ATG4B – Cysteine protease in Sus scrofa [A0A5G2Q8U4]

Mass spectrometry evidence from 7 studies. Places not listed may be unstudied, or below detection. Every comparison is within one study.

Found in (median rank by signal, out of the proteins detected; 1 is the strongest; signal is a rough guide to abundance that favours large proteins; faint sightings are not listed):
caudate nucleus: #3300 of 5100 (1 study)
pituitary gland: #3800 of 6400 (1 study)
pancreas: #3800 of 6500 (2 studies, 3800 to 3900)
liver: #3600 of 5600 (1 study)
longissimus dorsi muscle: #3500 of 5100 (1 study)
pancreatic ductal organoids: #4800 of 8300 (1 study)